**Protein MIX23 (Mix23), Rattus norvegicus [D4A305]**

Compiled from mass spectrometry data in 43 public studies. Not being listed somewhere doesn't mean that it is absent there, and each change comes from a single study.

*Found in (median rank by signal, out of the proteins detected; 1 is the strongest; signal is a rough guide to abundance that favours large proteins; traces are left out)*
* atrial cardiomyocytes | rank 720 of 4400 (1 study)
* liver | rank 1100 of 3700 (5 studies, 760 to 1400)
* primary hepatocytes | rank 970 of 2200 (1 study)
* kidney | rank 1800 of 6200 (4 studies, 1000 to 2400)
* heart left ventricle | rank 1400 of 3300 (2 studies, 1300 to 1400)
* cardiomyocytes | rank 1500 of 3500 (2 studies, 1100 to 1800)
* bone marrow mesenchymal stromal cells | rank 2200 of 7300 (1 study)
* visual cortex | rank 1200 of 1900 (1 study)
* brain | rank 2000 of 5400 (2 studies, 1900 to 2100)
* nucleus accumbens | rank 2100 of 5900 (2 studies, 1400 to 2700)
* prostate | rank 1800 of 3900 (1 study)
* heart | rank 2000 of 4500 (4 studies, 1100 to 2100)
* hippocampus | rank 2300 of 6400 (4 studies, 1900 to 3300)
* testis | rank 2000 of 4400 (2 studies, 1200 to 2700)
* kidney tubules | rank 2300 of 5900 (1 study)
* INS-1E cells | rank 2500 of 6300 (2 studies, 1200 to 3900)
* glomerulus | rank 2500 of 6200 (1 study)
* INS-1 cells | rank 2300 of 4600 (1 study)
* frontal cortex | rank 2700 of 5800 (2 studies, 2300 to 3200)
* PC12 cells | rank 2300 of 3900 (1 study)
* skeletal muscle | rank 2100 of 3400 (1 study)
* astrocytes | rank 2300 of 3700 (1 study)
* cultured neuronal cells | rank 3000 of 6300 (1 study)
* submandibular gland | rank 2700 of 4700 (1 study)
* NR8383 cells | rank 3100 of 6000 (1 study)
* RCS cells | rank 2400 of 3400 (1 study)
* spinal cord | rank 4200 of 6900 (2 studies, 3900 to 4600)

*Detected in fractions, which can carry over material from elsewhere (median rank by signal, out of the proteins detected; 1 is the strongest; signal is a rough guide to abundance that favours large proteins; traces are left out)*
* liver, microsomes | rank 1500 of 5400 (1 study)
* frontal cortex, synaptosomes | rank 1900 of 6700 (1 study)

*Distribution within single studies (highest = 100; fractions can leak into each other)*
* skeletal muscle 100, kidney 93, testis 74, lung 35
* fractions of INS-1E cells: membranes 100, whole 68, nucleus 5

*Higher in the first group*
* angiotumoroids of primary rat breast tumor cells co-cultured with adipose-derived microvascular fragments in low-attachment culture vs spheroids of primary rat breast tumor cells grown in low-attachment culture; angiotumoroid (tumor cells plus microvascular fragments) vs tumor cell spheroid: 1.5x (n=4)

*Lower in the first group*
* liver of male Sprague-Dawley rats; pork protein diet vs casein diet: 2.3x (n=10)

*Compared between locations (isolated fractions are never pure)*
* Rattus norvegicus; brain vs liver: 2.8x lower (n=3)
* Rattus norvegicus; cardiac fibroblasts vs cardiomyocytes: 2.4x lower (n=3)
* femoral bone tissue of rats; defect callus with scaffold vs contralateral bone, diabetic rats, 21 days: 2.6x higher (n=4)
* Rattus norvegicus INS-1E cells; nucleus vs total lysate: 14x lower (n=3)
* Rattus norvegicus; lung vs kidney: 2.5x lower (n=4)